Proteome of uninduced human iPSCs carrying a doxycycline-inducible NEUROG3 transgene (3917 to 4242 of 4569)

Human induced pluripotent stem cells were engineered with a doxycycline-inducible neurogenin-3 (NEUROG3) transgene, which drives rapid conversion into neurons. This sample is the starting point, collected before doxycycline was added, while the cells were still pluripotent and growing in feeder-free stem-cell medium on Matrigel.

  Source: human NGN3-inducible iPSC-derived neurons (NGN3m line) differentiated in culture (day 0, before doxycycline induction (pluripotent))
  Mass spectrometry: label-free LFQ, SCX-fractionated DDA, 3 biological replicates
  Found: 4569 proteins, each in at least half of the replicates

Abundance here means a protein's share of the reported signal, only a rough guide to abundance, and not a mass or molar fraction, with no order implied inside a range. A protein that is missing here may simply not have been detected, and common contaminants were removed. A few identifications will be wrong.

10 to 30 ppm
Gene name	Protein id	Name
ABCB7	O75027	Iron-sulfur clusters transporter ABCB7, mitochondrial
ACAP2	Q15057	Arf-GAP with coiled-coil, ANK repeat and PH domain-containing protein 2
ACOX3	O15254	Peroxisomal acyl-coenzyme A oxidase 3
ACSL1	P33121	Long-chain-fatty-acid--CoA ligase 1
AFG2B	Q9BVQ7	ATPase family gene 2 protein homolog B
ALAS1	P13196	5-aminolevulinate synthase, non-specific, mitochondrial
ALS2	Q96Q42	Alsin
AMPH	P49418	Amphiphysin
ANAPC5	Q9UJX4	Anaphase-promoting complex subunit 5
ARFGEF3	Q5TH69	Brefeldin A-inhibited guanine nucleotide-exchange protein 3
ARID4B	Q4LE39	AT-rich interactive domain-containing protein 4B
ARIH2	O95376	E3 ubiquitin-protein ligase ARIH2
ARK2N	Q96B23	Protein ARK2N
ARMC8	Q8IUR7	Armadillo repeat-containing protein 8
ARVCF	O00192	Splicing regulator ARVCF
ATG7	O95352	Ubiquitin-like modifier-activating enzyme ATG7
ATP5F1D	P30049	ATP synthase F(1) complex subunit delta, mitochondrial
ATP6AP2	O75787	Renin receptor
AUP1	Q9Y679	Lipid droplet-regulating VLDL assembly factor AUP1
BACH1	O14867	Transcription regulator protein BACH1
BAG3	O95817	BAG family molecular chaperone regulator 3
BCL9	O00512	B-cell CLL/lymphoma 9 protein
BOD1	Q96IK1	Biorientation of chromosomes in cell division protein 1
BORCS7	Q96B45	BLOC-1-related complex subunit 7
BRCA2	P51587	Breast cancer type 2 susceptibility protein
BRD9	Q9H8M2	Bromodomain-containing protein 9
BRPF3	Q9ULD4	Bromodomain and PHD finger-containing protein 3
C14orf119	Q9NWQ9	Uncharacterized protein C14orf119
C1orf198	Q9H425	Uncharacterized protein C1orf198
C2orf49	Q9BVC5	Ashwin
C6orf132	Q5T0Z8	Uncharacterized protein C6orf132
CACNA2D1	P54289	Voltage-dependent calcium channel subunit alpha-2/delta-1
CAP2	P40123	Adenylyl cyclase-associated protein 2
CAT	P04040	Catalase
CBLL1	Q75N03	E3 ubiquitin-protein ligase Hakai
CCDC137	Q6PK04	Coiled-coil domain-containing protein 137
CCS	O14618	Copper chaperone for superoxide dismutase
CD59	P13987	CD59 glycoprotein
CDC42EP4	Q9H3Q1	Cdc42 effector protein 4
CDH2	P19022	Cadherin-2
CDK17	Q00537	Cyclin-dependent kinase 17
CEMIP2	Q9UHN6	Cell surface hyaluronidase CEMIP2
CENPC	Q03188	Centromere protein C
CKS1B	P61024	Cyclin-dependent kinases regulatory subunit 1
CLTB	P09497	Clathrin light chain B
COG3	Q96JB2	Conserved oligomeric Golgi complex subunit 3
COG4	Q9H9E3	Conserved oligomeric Golgi complex subunit 4
COG7	P83436	Conserved oligomeric Golgi complex subunit 7
COMMD10	Q9Y6G5	COMM domain-containing protein 10
COMMD3-BMI1	R4GMX3	Polycomb complex protein BMI-1
CSNK1G3	Q9Y6M4	Casein kinase I isoform gamma-3
CTSZ	Q9UBR2	Cathepsin Z
CUX1	P39880	Homeobox protein cut-like 1
CWC22	Q9HCG8	Pre-mRNA-splicing factor CWC22 homolog
CWF19L2	Q2TBE0	CWF19-like protein 2
CYFIP2	Q96F07	Cytoplasmic FMR1-interacting protein 2
DAB2IP	Q5VWQ8	Disabled homolog 2-interacting protein
DCAF16	Q9NXF7	DDB1- and CUL4-associated factor 16
DCP1B	Q8IZD4	mRNA-decapping enzyme 1B
DDRGK1	Q96HY6	DDRGK domain-containing protein 1
DDX11	Q96FC9	ATP-dependent DNA helicase DDX11
DDX55	Q8NHQ9	ATP-dependent RNA helicase DDX55
DGLUCY	Q7Z3D6	D-glutamate cyclase, mitochondrial
DIP2B	Q9P265	Disco-interacting protein 2 homolog B
DNAJB12	Q9NXW2	DnaJ homolog subfamily B member 12
DPH1	Q9BZG8	2-(3-amino-3-carboxypropyl)histidine synthase subunit 1
DPH3	Q96FX2	Diphthamide biosynthesis protein 3
DPP9	Q86TI2	Dipeptidyl peptidase 9
DUSP12	Q9UNI6	Dual specificity protein phosphatase 12
DYRK1A	Q13627	Dual specificity tyrosine-phosphorylation-regulated kinase 1A
ECE1	P42892	Endothelin-converting enzyme 1
EHBP1	Q8NDI1	EH domain-binding protein 1
EMSY	Q7Z589	BRCA2-interacting transcriptional repressor EMSY
ENPP1	P22413	Ectonucleotide pyrophosphatase/phosphodiesterase family member 1
EPB41L3	A0A0A0MRA8	Erythrocyte membrane protein band 4.1 like 3
ETFDH	Q16134	Electron transfer flavoprotein-ubiquinone oxidoreductase, mitochondrial
FASTKD1	Q53R41	FAST kinase domain-containing protein 1, mitochondrial
FAT1	Q14517	Protocadherin Fat 1
FBLN1	P23142	Fibulin-1
FBXL18	Q96ME1	F-box/LRR-repeat protein 18
FHIP2A	Q5W0V3	FHF complex subunit HOOK interacting protein 2A
FNDC3B	Q53EP0	Fibronectin type III domain-containing protein 3B
FOXP4	Q8IVH2	Forkhead box protein P4
GATC	O43716	Glutamyl-tRNA(Gln) amidotransferase subunit C, mitochondrial
GATD1	Q8NB37	Glutamine amidotransferase-like class 1 domain-containing protein 1
GATM	P50440	Glycine amidinotransferase, mitochondrial
GCC1	Q96CN9	GRIP and coiled-coil domain-containing protein 1
GCFC2	P16383	Intron Large complex component GCFC2
GEMIN6	Q8WXD5	Gem-associated protein 6
GFM2	Q969S9	Ribosome-releasing factor 2, mitochondrial
GLCCI1	Q86VQ1	Glucocorticoid-induced transcript 1 protein
GNE	Q9Y223	Bifunctional UDP-N-acetylglucosamine 2-epimerase/N-acetylmannosamine kinase
GPBP1	Q86WP2	Vasculin
GPCPD1	Q9NPB8	Glycerophosphocholine phosphodiesterase GPCPD1
GRAMD1A	Q96CP6	Protein Aster-A
GRHL2	Q6ISB3	Grainyhead-like protein 2 homolog
GSKIP	Q9P0R6	GSK3B-interacting protein
GSTM4/GSTM1	Q03013	Glutathione S-transferase Mu 4
GTF2H1	P32780	General transcription factor IIH subunit 1
GTSE1	Q9NYZ3	G2 and S phase-expressed protein 1
GYS1	P13807	Glycogen [starch] synthase, muscle
HAUS6	Q7Z4H7	HAUS augmin-like complex subunit 6
HIKESHI	Q53FT3	Protein Hikeshi
HMCES	Q96FZ2	Abasic site processing protein HMCES
HSDL1	Q3SXM5	Inactive hydroxysteroid dehydrogenase-like protein 1
ICA1	Q05084	Islet cell autoantigen 1
ID3	Q02535	DNA-binding protein inhibitor ID-3
IFNGR1	P15260	Interferon gamma receptor 1
IFRD1	O00458	Interferon-related developmental regulator 1
IGFBP2	P18065	Insulin-like growth factor-binding protein 2
IGSF8	Q969P0	Immunoglobulin superfamily member 8
INF2	Q27J81	Inverted formin-2
INTS2	Q9H0H0	Integrator complex subunit 2
IQGAP3	Q86VI3	Ras GTPase-activating-like protein IQGAP3
IQSEC1	Q6DN90	IQ motif and SEC7 domain-containing protein 1
JADE3	Q92613	Protein Jade-3
KANK1	Q14678	KN motif and ankyrin repeat domain-containing protein 1
KANSL3	Q9P2N6	KAT8 regulatory NSL complex subunit 3
KATNA1	O75449	Katanin p60 ATPase-containing subunit A1
KDM3A	Q9Y4C1	Lysine-specific demethylase 3A
KEAP1	Q14145	Kelch-like ECH-associated protein 1
KHDRBS3	O75525	KH domain-containing, RNA-binding, signal transduction-associated protein 3
KIF14	Q15058	Kinesin-like protein KIF14
KLHDC4	Q8TBB5	Kelch domain-containing protein 4
KLHL9/KLHL13	Q9P2J3	Kelch-like protein 9
KMT2A	Q03164	Histone-lysine N-methyltransferase 2A
KNL1	Q8NG31	Outer kinetochore KNL1 complex subunit KNL1
LAD1	O00515	Ladinin-1
LAMB2	P55268	Laminin subunit beta-2
LCLAT1	Q6UWP7	Lysocardiolipin acyltransferase 1
LCMT1	Q9UIC8	Leucine carboxyl methyltransferase 1
LMO4	P61968	LIM domain transcription factor LMO4
LRIF1	Q5T3J3	Ligand-dependent nuclear receptor-interacting factor 1
LRRC41	Q15345	Leucine-rich repeat-containing protein 41
LRRN1	Q6UXK5	Leucine-rich repeat neuronal protein 1
MAP3K4	Q9Y6R4	Mitogen-activated protein kinase kinase kinase 4
MAP4K3	Q8IVH8	Mitogen-activated protein kinase kinase kinase kinase 3
MAP7D3	Q8IWC1	MAP7 domain-containing protein 3
MASTL	Q96GX5	Serine/threonine-protein kinase greatwall
MCAT	Q8IVS2	Malonyl-CoA-acyl carrier protein transacylase, mitochondrial
MED12	Q93074	Mediator of RNA polymerase II transcription subunit 12
MED22	Q15528	Mediator of RNA polymerase II transcription subunit 22
MED30	Q96HR3	Mediator of RNA polymerase II transcription subunit 30
METTL26	Q96S19	Methyltransferase-like 26
MIB1	Q86YT6	E3 ubiquitin-protein ligase MIB1
MIER1	Q8N108	Mesoderm induction early response protein 1
MOSPD2	Q8NHP6	Motile sperm domain-containing protein 2
MPDU1	O75352	Mannose-P-dolichol utilization defect 1 protein
MPRIP	A0A494BZV2	Myosin phosphatase Rho-interacting protein
MSMO1	Q15800	Methylsterol monooxygenase 1
MTG1	Q9BT17	Mitochondrial ribosome-associated GTPase 1
MTIF3	Q9H2K0	Translation initiation factor IF-3, mitochondrial
MTMR14	Q8NCE2	Phosphatidylinositol-3,5-bisphosphate 3-phosphatase MTMR14
MYO10	Q9HD67	Unconventional myosin-X
MYO1D	O94832	Unconventional myosin-Id
N4BP1	O75113	NEDD4-binding protein 1
N4BP2	Q86UW6	NEDD4-binding protein 2
NAA16	Q6N069	N-alpha-acetyltransferase 16, NatA auxiliary subunit
NBAS	A2RRP1	NBAS subunit of NRZ tethering complex
NCAPG2	Q86XI2	Condensin-2 complex subunit G2
NCS1	P62166	Neuronal calcium sensor 1
NDUFB5	O43674	NADH dehydrogenase [ubiquinone] 1 beta subcomplex subunit 5, mitochondrial
NEK3	P51956	Serine/threonine-protein kinase Nek3
NKTR	P30414	NK-tumor recognition protein
NRBF2	Q96F24	Nuclear receptor-binding factor 2
NSD3	Q9BZ95	Histone-lysine N-methyltransferase NSD3
NSMCE3	Q96MG7	Non-structural maintenance of chromosomes element 3 homolog
OBI1	Q5W0B1	ORC ubiquitin ligase 1
OGFR	Q9NZT2	Opioid growth factor receptor
ORC6	Q9Y5N6	Origin recognition complex subunit 6
P3H3	Q8IVL6	Prolyl 3-hydroxylase 3
PANX1	Q96RD7	Pannexin-1
PDCD4	Q53EL6	Programmed cell death protein 4
PDE5A	O76074	cGMP-specific 3',5'-cyclic phosphodiesterase
PDP1	Q9P0J1	[Pyruvate dehydrogenase [acetyl-transferring]]-phosphatase 1, mitochondrial
PDPK1/PDPK2P	O15530	3-phosphoinositide-dependent protein kinase 1
PHF8	Q9UPP1	Histone lysine demethylase PHF8
PHKB	Q93100	Phosphorylase b kinase regulatory subunit beta
PHLDB2	Q86SQ0	Pleckstrin homology-like domain family B member 2
PIAS2	O75928	E3 SUMO-protein ligase PIAS2
PIGS	Q96S52	GPI-anchor transamidase component PIGS
PNPLA4	P41247	Patatin-like phospholipase domain-containing protein 4
PNPLA6	Q8IY17	Patatin-like phospholipase domain-containing protein 6
PNPO	Q9NVS9	Pyridoxine-5'-phosphate oxidase
PPCS	Q9HAB8	Phosphopantothenate--cysteine ligase
PPP2R5A	Q15172	Serine/threonine-protein phosphatase 2A 56 kDa regulatory subunit alpha isoform
PRKAG1	P54619	5'-AMP-activated protein kinase subunit gamma-1
PRKD3	O94806	Serine/threonine-protein kinase D3
PRMT9	Q6P2P2	Protein arginine N-methyltransferase 9
PRPF18	Q99633	Pre-mRNA-splicing factor 18
PRPF40B	Q6NWY9	Pre-mRNA-processing factor 40 homolog B
PRR12	Q9ULL5	Proline-rich protein 12
PRR14L	Q5THK1	Protein PRR14L
PTPN6	P29350	Tyrosine-protein phosphatase non-receptor type 6
RABEP1	Q15276	Rab GTPase-binding effector protein 1
RABGAP1	Q9Y3P9	Rab GTPase-activating protein 1
RABL6	Q3YEC7	Rab-like protein 6
RALGAPA1	Q6GYQ0	Ral GTPase-activating protein subunit alpha-1
RAPH1	Q70E73	Ras-associated and pleckstrin homology domains-containing protein 1
RAVER2	Q9HCJ3	Ribonucleoprotein PTB-binding 2
RB1CC1	Q8TDY2	RB1-inducible coiled-coil protein 1
RBM5	P52756	RNA-binding protein 5
RIGI	O95786	Antiviral innate immune response receptor RIG-I
RMC1	Q96DM3	Regulator of MON1-CCZ1 complex
RNF10	Q8N5U6	E3 ubiquitin-protein ligase RNF10
RPF1	Q9H9Y2	Ribosome production factor 1
RPUSD3	Q6P087	Mitochondrial mRNA pseudouridine synthase RPUSD3
RTKN	Q9BST9	Rhotekin
SAAL1	J3KND1	Protein SAAL1
SCCPDH	Q8NBX0	Saccharopine dehydrogenase-like oxidoreductase
SDE2	Q6IQ49	Splicing regulator SDE2
SDF2	Q99470	Stromal cell-derived factor 2
SETD1A	O15047	Histone-lysine N-methyltransferase SETD1A
SETX	Q7Z333	Probable helicase senataxin
SFN	P31947	14-3-3 protein sigma
SH3D19	Q5HYK7	SH3 domain-containing protein 19
SHANK2	Q9UPX8	SH3 and multiple ankyrin repeat domains protein 2
SLC12A2	P55011	Solute carrier family 12 member 2
SLC12A7	Q9Y666	Solute carrier family 12 member 7
SLC12A9	Q9BXP2	Solute carrier family 12 member 9
SLC27A4	Q6P1M0	Long-chain fatty acid transport protein 4
SLC30A9	Q6PML9	Proton-coupled zinc antiporter SLC30A9, mitochondrial
SLC7A5	Q01650	Large neutral amino acids transporter small subunit 1
SMAD1	Q15797	Mothers against decapentaplegic homolog 1
SMAD5	Q99717	Mothers against decapentaplegic homolog 5
SMARCAL1	Q9NZC9	SWI/SNF-related matrix-associated actin-dependent regulator of chromatin subfamily A-like protein 1
SMG7	Q92540	Nonsense-mediated mRNA decay factor SMG7
SMYD3	Q9H7B4	Histone-lysine N-methyltransferase SMYD3
SNCG	O76070	Gamma-synuclein
SNX18	Q96RF0	Sorting nexin-18
SNX8	Q9Y5X2	Sorting nexin-8
SPTBN2	O15020	Spectrin beta chain, non-erythrocytic 2
ST14	Q9Y5Y6	Suppressor of tumorigenicity 14 protein
STARD4	Q96DR4	StAR-related lipid transfer protein 4
STAT5B/STAT5A	P51692	Signal transducer and activator of transcription 5B
STK4	Q13043	Serine/threonine-protein kinase 4
STX4	Q12846	Syntaxin-4
STX5	Q13190	Syntaxin-5
STXBP4	Q6ZWJ1	Syntaxin-binding protein 4
SZRD1	Q7Z422	SUZ RNA-binding domain-containing
TADA1	Q96BN2	Transcriptional adapter 1
TAF9	Q16594	Transcription initiation factor TFIID subunit 9
TAOK1	Q7L7X3	Serine/threonine-protein kinase TAO1
TAOK2	Q9UL54	Serine/threonine-protein kinase TAO2
TASOR	Q9UK61	Protein TASOR
TBC1D23	Q9NUY8	TBC1 domain family member 23
TDRKH	Q9Y2W6	Tudor and KH domain-containing protein
TERF2	Q15554	Telomeric repeat-binding factor 2
TGIF1	Q15583	Homeobox protein TGIF1
TGS1	Q96RS0	Trimethylguanosine synthase
TJAP1	Q5JTD0	Tight junction-associated protein 1
TMED1	Q13445	Transmembrane emp24 domain-containing protein 1
TMEM115	Q12893	Transmembrane protein 115
TMEM201	Q5SNT2	Transmembrane protein 201
TMEM209	Q96SK2	Transmembrane protein 209
TMEM30A	Q9NV96	Cell cycle control protein 50A
TNS3	Q68CZ2	Tensin-3
TOLLIP	Q9H0E2	Toll-interacting protein
TOPBP1	Q92547	DNA topoisomerase 2-binding protein 1
TP53I11	E9PIK4	Tumor protein p53-inducible protein 11
TPRN	Q4KMQ1	Taperin
TRABD	Q9H4I3	TraB domain-containing protein
TRAF4	Q9BUZ4	TNF receptor-associated factor 4
TRAPPC12	Q8WVT3	Trafficking protein particle complex subunit 12
TRAPPC3	O43617	Trafficking protein particle complex subunit 3
TUT1	Q9H6E5	Speckle targeted PIP5K1A-regulated poly(A) polymerase
UBE3C	Q15386	Ubiquitin-protein ligase E3C
UGT3A2/UGT3A1	Q3SY77	UDP-glucuronosyltransferase 3A2
USP22	Q9UPT9	Ubiquitin carboxyl-terminal hydrolase 22
USP44	Q9H0E7	Ubiquitin carboxyl-terminal hydrolase 44
VAMP8	Q9BV40	Vesicle-associated membrane protein 8
VCAN	P13611	Versican core protein
VPS11	Q9H270	Vacuolar protein sorting-associated protein 11 homolog
VPS13A	Q96RL7	Intermembrane lipid transfer protein VPS13A
VPS35L	Q7Z3J2	VPS35 endosomal protein-sorting factor-like
VPS53	Q5VIR6	Vacuolar protein sorting-associated protein 53 homolog
WASHC2A	Q641Q2	WASH complex subunit 2A
WASHC4	Q2M389	WASH complex subunit 4
WDR45B	Q5MNZ6	WD repeat domain phosphoinositide-interacting protein 3
WEE1	P30291	Wee1-like protein kinase
WRN	Q14191	Bifunctional 3'-5' exonuclease/ATP-dependent helicase WRN
WWC2	Q6AWC2	Protein WWC2
XIAP	P98170	E3 ubiquitin-protein ligase XIAP
YAE1	Q9NRH1	Protein YAE1 homolog
YIPF3	Q9GZM5	Protein YIPF3
YIPF5	Q969M3	Protein YIPF5
ZBED1	O96006	E3 SUMO-protein ligase ZBED1
ZBTB10	Q96DT7	Zinc finger and BTB domain-containing protein 10
ZC3H13	Q5T200	Zinc finger CCCH domain-containing protein 13
ZC3H8	Q8N5P1	Zinc finger CCCH domain-containing protein 8
ZFAND1	Q8TCF1	AN1-type zinc finger protein 1
ZGPAT	Q8N5A5	Zinc finger CCCH-type with G patch domain-containing protein
ZNF195	O14628	Zinc finger protein 195
ZNF280C	Q8ND82	Zinc finger protein 280C
ZNF318	Q5VUA4	Zinc finger protein 318
ZNF512B	Q96KM6	Zinc finger protein 512B
ZNF574	Q6ZN55	Zinc finger protein 574
ZNF768	Q9H5H4	Zinc finger protein 768
ZNF830	Q96NB3	Zinc finger protein 830
ZNF90	Q03938	Zinc finger protein 90

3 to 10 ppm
Gene	Protein id	Name
AAMDC	Q9H7C9	Mth938 domain-containing protein
ATP13A3	Q9H7F0	Polyamine-transporting ATPase 13A3
AVEN	Q9NQS1	Cell death regulator Aven
CDK2	P24941	Cyclin-dependent kinase 2
HELZ	P42694	Probable helicase with zinc finger domain
HMGXB4	Q9UGU5	HMG domain-containing protein 4
KLHL4	Q9C0H6	Kelch-like protein 4
LDAH	Q9H6V9	Lipid droplet-associated hydrolase
LRCH4	O75427	Leucine-rich repeat and calponin homology domain-containing protein 4
MEAK7	Q6P9B6	MTOR-associated protein MEAK7
MED20	Q9H944	Mediator of RNA polymerase II transcription subunit 20
MPHOSPH8	Q99549	M-phase phosphoprotein 8
MTARC2	Q969Z3	Mitochondrial amidoxime reducing component 2
MYC	P01106	Myc proto-oncogene protein
NRDE2	Q9H7Z3	Nuclear exosome regulator NRDE2
OXR1	Q8N573	Oxidation resistance protein 1
PASK	Q96RG2	PAS domain-containing serine/threonine-protein kinase
PATL1	Q86TB9	Protein PAT1 homolog 1
PRDM10	Q9NQV6	PR domain zinc finger protein 10
REPIN1	Q9BWE0	DNA-binding protein REPIN1
RPUSD4	Q96CM3	Pseudouridylate synthase RPUSD4, mitochondrial
SAMD1	Q6SPF0	Sterile alpha motif domain-containing protein 1
SCFD2	Q8WU76	Sec1 family domain-containing protein 2
SEC14L1	Q92503	SEC14-like protein 1
TAF1C	Q15572	TATA box-binding protein-associated factor RNA polymerase I subunit C
WARS2	Q9UGM6	Tryptophan--tRNA ligase, mitochondrial